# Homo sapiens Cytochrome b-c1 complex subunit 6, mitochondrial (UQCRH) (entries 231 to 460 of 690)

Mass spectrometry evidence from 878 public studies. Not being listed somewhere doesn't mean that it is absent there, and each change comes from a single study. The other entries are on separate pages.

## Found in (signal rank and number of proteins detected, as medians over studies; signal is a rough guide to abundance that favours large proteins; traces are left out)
SeAx cells [#1100 of 3500 (1 study)]
adipose-derived stem cells [#1100 of 3100 (1 study)]
CD8+ T cells [#1000 of 2900 (1 study)]
SK-N-SH cells (Homo sapiens with Japanese encephalitis virus) [#1100 of 3200 (1 study)]
NB4 cells [#1400 of 4900 (2 studies, 1200 to 1500)]
luminal progenitor cells [#1500 of 5800 (1 study)]
patient-derived glioblastoma cells [#1200 of 4100 (1 study)]
differentiated neural progenitor cells [#1500 of 5900 (1 study)]
ALL-SIL cells [#1100 of 3300 (1 study)]
MCF-7 cells [#1400 of 4800 (22 studies, middle half 730 to 2000)]
exocrine pancreas parenchyma [#1500 of 5900 (1 study)]
skull [#1300 of 4200 (2 studies, 820 to 1700)]
ECRF24 cells [#1100 of 3300 (1 study)]
lung [#1400 of 4700 (7 studies, 270 to 3300)]
A375 cells [#1500 of 5600 (10 studies, middle half 1100 to 1800)]
Hs 766T cells [#1000 of 2700 (1 study)]
H9 embryonic stem cells [#1300 of 4600 (1 study)]
A549 cells (Homo sapiens with Human adenovirus C serotype 5) [#1500 of 5600 (1 study)]
SK-MEL-2 cells [#1600 of 6600 (1 study)]
white matter [#1200 of 3600 (3 studies, 420 to 1900)]
OVCAR-8 cells [#1600 of 6000 (1 study)]
lymph node [#910 of 2000 (1 study)]
T-ALL cells [#1400 of 4800 (2 studies, 370 to 2400)]
glomeruli [#1300 of 4000 (2 studies)]
CD3+ T cells [#1100 of 3100 (1 study)]
SK-MEL-147 cells [#1800 of 8000 (1 study)]
aortic endothelial cells [#1900 of 8600 (1 study)]
KARPAS-45 cells [#1200 of 3400 (1 study)]
synovial fibroblasts [#1300 of 4100 (2 studies, 390 to 2300)]
lung endothelial cells [#1900 of 8500 (1 study)]
bone marrow leukemic blasts [#980 of 2200 (1 study)]
SUIT-2 cells [#1000 of 2500 (1 study)]
monocyte-derived dendritic cells [#970 of 2100 (1 study)]
frontal cortex [#1300 of 3900 (4 studies, 190 to 2900)]
MM1 cells [#1600 of 5600 (6 studies, 600 to 2400)]
SK-MEL-28 cells [#2200 of 11000 (1 study)]
bile duct [#1100 of 2800 (2 studies, 560 to 1700)]
aortic valve [#1300 of 3800 (1 study)]
hepatocyte-like cells [#1200 of 3300 (1 study)]
MFM223 and MDA-MB-231 cells [#1800 of 6900 (1 study)]
Burkitt lymphoma tumor [#1500 of 4900 (1 study)]
HSB-2 cells [#1200 of 3300 (1 study)]
T47D cells [#1500 of 4700 (4 studies, 650 to 3900)]
A-498 cells [#1200 of 3300 (1 study)]
HAP1 cells [#1900 of 7300 (6 studies, 1100 to 2200)]
THP-1 cells (Homo sapiens with Mycobacterium marinum) [#1200 of 3100 (1 study)]
retina [#1400 of 4100 (2 studies, 370 to 2400)]
Caki-1 cells [#1000 of 2300 (2 studies, 660 to 1400)]
SU.86.86 cells [#1900 of 7900 (1 study)]
CD34+ bone marrow cells [#1400 of 4100 (1 study)]
cardiac endothelial cells [#2000 of 8400 (1 study)]
acute myeloid leukemia cells [#1400 of 4300 (1 study)]
LN-18 cells [#1000 of 2300 (1 study)]
rectal cancer [#1400 of 4000 (1 study)]
adrenal gland [#1600 of 4900 (2 studies, 700 to 2400)]
LS1034 cells [#2000 of 7900 (1 study)]
U2OS cells [#1800 of 6600 (9 studies, middle half 1400 to 3400)]
MelJuSo cells [#1600 of 5000 (2 studies, 1500 to 1700)]
NCI-H2030 cells [#1700 of 5600 (2 studies, 1400 to 1900)]
iris [#1200 of 2800 (1 study)]
naive T cells [#1600 of 5400 (1 study)]
ACHN cells [#1300 of 3400 (1 study)]
articular chondrocytes [#1900 of 7200 (1 study)]
Caki-2 cells [#1300 of 3300 (1 study)]
kidney cortex [#1600 of 4600 (2 studies, 1300 to 1800)]
LPS141 cells [#1900 of 6600 (1 study)]
bone marrow mesenchymal progenitor cells [#1300 of 3500 (1 study)]
colon mucosa [#1400 of 3700 (4 studies, 960 to 2900)]
LUHMES cells [#1600 of 4700 (2 studies, 860 to 2300)]
platelets [#1400 of 3500 (3 studies, 700 to 2300)]
H1975 cells [#1300 of 3000 (1 study)]
brain endothelial cells [#2100 of 8500 (1 study)]
memory T cells [#1700 of 5500 (1 study)]
kidney endothelial cells [#2200 of 8500 (1 study)]
Calu-3 cells [#2000 of 7400 (2 studies, 1400 to 2700)]
HEK293A cells [#1600 of 4400 (1 study)]
Caco-2 cells [#1900 of 6800 (3 studies, 1800 to 4600)]
T cells [#1300 of 2900 (2 studies, 610 to 1900)]
BxPC-3 cells [#1400 of 3300 (3 studies)]
monocytes [#1400 of 3400 (2 studies, 1100 to 1600)]
liver endothelial cells [#2200 of 8400 (1 study)]
low-density neutrophils [#1400 of 3200 (1 study)]
SW480 cells [#2100 of 7900 (5 studies, 1500 to 4800)]
SK-N-BE(2) cells (Homo sapiens with Human alphaherpesvirus 3) [#1800 of 5600 (1 study)]
oocytes [#1000 of 1900 (1 study)]
appendix [#1100 of 2000 (1 study)]
A375R cells [#1800 of 5600 (1 study)]
H1688 cells [#1100 of 2200 (1 study)]
visceral adipose tissue [#1100 of 2000 (2 studies, 770 to 1400)]
liver spheroids [#920 of 1500 (1 study)]
Ewing sarcoma xenograft tumors (Homo sapiens with Mus musculus) [#1800 of 5600 (1 study)]
kidney organoids [#1500 of 3800 (2 studies, 860 to 2100)]
2102Ep cells [#1400 of 3200 (1 study)]
WM-266-4 cells [#1200 of 2500 (1 study)]
chronic lymphocytic leukemia cells [#1500 of 4000 (2 studies, 1200 to 1900)]
Caco-2 cells (Homo sapiens with Severe acute respiratory syndrome coronavirus 2) [#1900 of 5900 (2 studies, 1800 to 1900)]
brain microvascular endothelial cells [#1700 of 4900 (5 studies, 1100 to 3600)]
cortical organoids [#1800 of 5500 (2 studies, 1200 to 2400)]
DKFZ-BT66 cells [#1800 of 5700 (1 study)]
NCI-H1975 cells [#2200 of 7900 (1 study)]
frontal lobe [#1300 of 3000 (1 study)]
H4 neuroglioma cells [#1400 of 3500 (1 study)]
1321N1 cells [#2600 of 11000 (1 study)]
MO3.13 cells [#1000 of 1700 (1 study)]
cerebral organoids [#1900 of 6100 (4 studies, 760 to 4300)]
meninges [#1400 of 3100 (1 study)]
HT-29 cells [#2000 of 6400 (4 studies, 1600 to 2400)]
glioblastoma cells [#1500 of 3600 (3 studies, 490 to 5900)]
urinary bladder [#1700 of 4600 (1 study)]
subcutaneous adipose tissue [#1300 of 2800 (2 studies, 680 to 2000)]
blood [#1500 of 3400 (1 study)]
JeKo-1 cells [#1900 of 5500 (1 study)]
skin [#1700 of 4200 (4 studies, 600 to 2200)]
iPSC-derived neural stem cells (Homo sapiens with Dengue virus) [#990 of 1500 (1 study)]
peripheral blood mononuclear cells [#2000 of 5900 (2 studies, 1700 to 2200)]
DAOY cells [#2100 of 7000 (1 study)]
DLD-1 cells [#1600 of 3800 (7 studies, 940 to 5200)]
MOLT-16 cells [#1500 of 3400 (1 study)]
blood outgrowth endothelial cells [#2300 of 8300 (1 study)]
A549 cells (Homo sapiens with Severe acute respiratory syndrome coronavirus 2) [#1900 of 5500 (2 studies, 470 to 3300)]
dermal fibroblasts [#1800 of 5000 (4 studies, 1200 to 2900)]
MDA-MB-231 cells [#1800 of 5100 (21 studies, middle half 1200 to 2400)]
SK-N-BE(2) cells [#2100 of 6600 (2 studies, 1600 to 2500)]
LS174T cells [#1800 of 4700 (2 studies, 1400 to 2200)]
pluripotent stem cell-derived neurons [#1700 of 4100 (1 study)]
esophagus [#2000 of 5800 (3 studies, 460 to 3400)]
Flp-In 293 cells [#2300 of 7700 (1 study)]
CCRF-CEM cells [#1600 of 3600 (1 study)]
glomerulus [#1100 of 1900 (1 study)]
A549 cells (Homo sapiens with Influenza A virus) [#2400 of 8600 (3 studies, 2200 to 2900)]
keratinocytes [#1700 of 4000 (3 studies, 750 to 2100)]
proximal tubular epithelial cells [#2100 of 6400 (1 study)]
P12-ICHIKAWA cells [#1500 of 3300 (1 study)]
synovial membrane [#2200 of 7000 (1 study)]
SH-SY5Y cells [#2400 of 8000 (8 studies, middle half 2200 to 4300)]
Merkel cell carcinoma xenograft tumor (Homo sapiens with Mus musculus) [#2800 of 11000 (1 study)]
tumor pericytes [#2000 of 5600 (1 study)]
pancreatic cancer cells [#2300 of 7000 (2 studies, 230 to 4300)]
UPMD2 cells [#1500 of 3200 (1 study)]
PL45 cells [#1400 of 2500 (1 study)]
AGS cells [#2000 of 5300 (3 studies, 1600 to 2700)]
Hs 578T cells [#2100 of 5800 (1 study)]
meibomian gland carcinoma cells [#1700 of 3800 (1 study)]
PC-3 cells [#2000 of 5200 (3 studies, 1300 to 2500)]
sensorimotor cortex [#1600 of 3200 (1 study)]
CD4+ T cells [#2400 of 7700 (2 studies, 1200 to 3700)]
tonsil [#1600 of 3600 (2 studies, 1000 to 2300)]
N/TERT-1 keratinocytes [#2300 of 6900 (1 study)]
CFPAC-1 cells [#1300 of 2300 (1 study)]
SUM159PT cells [#2200 of 6400 (3 studies, 390 to 2500)]
astrocytes [#1600 of 3200 (2 studies, 1300 to 1800)]
SW480 and SW620 cells [#1700 of 3700 (1 study)]
HepG2 cells [#2200 of 6400 (14 studies, middle half 1100 to 3100)]
MOLT-4 cells [#2100 of 5600 (2 studies, 1800 to 2300)]
intracellular in epithelial cells (Pseudomonas aeruginosa with Homo sapiens) [#1800 of 4200 (1 study)]
RPE1 cells [#1600 of 3000 (3 studies, 1400 to 3200)]
U1 cells (Homo sapiens with Human immunodeficiency virus 1) [#2300 of 6400 (1 study)]
melanoma [#2200 of 6100 (2 studies, 1100 to 3400)]
H226 cells [#1600 of 3100 (1 study)]
neutrophils [#1800 of 4000 (2 studies, 1700 to 1900)]
PEER cells [#1700 of 3400 (1 study)]
COR-L24 cells [#2600 of 8500 (1 study)]
MEG-01 cells [#2400 of 7300 (2 studies, 1100 to 3800)]
nasal mucosa [#1800 of 4000 (1 study)]
LS180 cells [#3000 of 11000 (1 study)]
thrombus [#1400 of 2300 (1 study)]
SW620 cells [#1700 of 3500 (3 studies, 1000 to 5000)]
pancreatic stroma [#2100 of 5300 (1 study)]
brainstem organoids [#1600 of 3000 (1 study)]
metastatic pancreatic ductal adenocarcinoma tumor [#2400 of 7000 (1 study)]
oral squamous cell carcinoma [#2000 of 4600 (1 study)]
Ramos cells [#2100 of 5400 (4 studies, 1400 to 4500)]
coronary artery endothelial cells [#2000 of 4700 (3 studies, 1700 to 2600)]
SF188 cells [#1500 of 2800 (1 study)]
pancreatic duct-like organoids [#2100 of 5200 (2 studies, 1700 to 2600)]
middle temporal gyrus [#1700 of 3200 (1 study)]
SUP-T1 cells [#1600 of 3100 (1 study)]
iPSC-derived astrocytes (Homo sapiens with JC polyomavirus) [#2600 of 7600 (1 study)]
HPB-ALL cells [#1700 of 3200 (1 study)]
blood platelets [#1600 of 3000 (2 studies, 920 to 2300)]
HFF-1 cells [#1800 of 3500 (2 studies, 860 to 2700)]
BJ-5ta cells [#2400 of 6400 (1 study)]
HEK293 Flp-In cells [#2800 of 8400 (1 study)]
DKFZ-BT40 cells [#2300 of 5600 (1 study)]
pluripotent stem cells [#2300 of 5600 (1 study)]
neural progenitor cells [#2500 of 6500 (4 studies, 300 to 4200)]
glioblastoma stem cells [#1800 of 3400 (1 study)]
LNCaP cells [#2500 of 6500 (4 studies, 1600 to 3800)]
skin fibroblasts [#1900 of 3800 (3 studies, 1000 to 2200)]
pancreatic stellate cells [#2000 of 4200 (1 study)]
MDA-MB-435 cells [#1400 of 2000 (1 study)]
mesangial cells [#2600 of 6800 (1 study)]
craniopharyngioma [#1900 of 3600 (1 study)]
induced regulatory T cells [#1900 of 3500 (1 study)]
hippocampal graft (Homo sapiens with Mus musculus) [#2800 of 7600 (1 study)]
BT-549 cells [#2700 of 7000 (3 studies, 830 to 4900)]
pancreatic cancer cell lines [#1900 of 3500 (1 study)]
MEL202 R625G-DEG cells [#2900 of 7900 (1 study)]
breast [#2600 of 6600 (2 studies, 2400 to 2800)]
Patu-T cells [#1700 of 2800 (1 study)]
skin mast cells [#1800 of 2900 (1 study)]
Tig120 fibroblasts [#1900 of 3500 (1 study)]
carotid atherosclerotic plaque [#2200 of 4400 (1 study)]
MCF7-TR cells [#1900 of 3100 (1 study)]
SaOS-2 cells [#2800 of 7000 (1 study)]
MCF7 and T47D cells [#2900 of 7400 (1 study)]
293T cells [#2900 of 7600 (1 study)]
iPS cells [#2000 of 3400 (5 studies, 970 to 5000)]
hepatocyte spheroids [#1900 of 3100 (1 study)]
UPMM2 cells [#1900 of 3000 (1 study)]
CHME3 cells [#2100 of 3800 (1 study)]
adipose tissue mast cells [#1900 of 3000 (1 study)]
RD cells [#3000 of 7700 (2 studies, 780 to 5300)]
colon submucosa/wall [#1900 of 3000 (1 study)]
A549 cells (Homo sapiens with Simian adenovirus Y25 with Severe acute respiratory syndrome coronavirus 2) [#2800 of 6400 (1 study)]
embryonic stem cells [#2500 of 5100 (3 studies, 1500 to 4800)]
A549 cells [#2800 of 6300 (19 studies, middle half 1500 to 3500)]
activated CD4+ T cells [#2100 of 3400 (1 study)]
bone marrow mesenchymal stromal cells [#2700 of 5800 (1 study)]
foreskin fibroblasts [#2500 of 5100 (2 studies, 1500 to 3600)]
prostate tumor orthograft (Homo sapiens with Mus musculus) [#1900 of 3000 (1 study)]
lymphoblastoid cells [#2100 of 3600 (2 studies, 1900 to 2400)]
skull bone marrow [#2400 of 4300 (1 study)]
umbilical vein endothelial cells [#2300 of 4100 (4 studies, 930 to 2800)]
pleura [#2700 of 5500 (1 study)]
293T cells (Homo sapiens with Severe acute respiratory syndrome coronavirus 2) [#3100 of 7600 (1 study)]
prefrontal cortex [#3400 of 8500 (1 study)]
femoral artery [#2200 of 3600 (1 study)]
BE(2)-C cells [#2700 of 5400 (2 studies, 1800 to 3700)]
iPSC-derived neuronal cells [#3300 of 7600 (1 study)]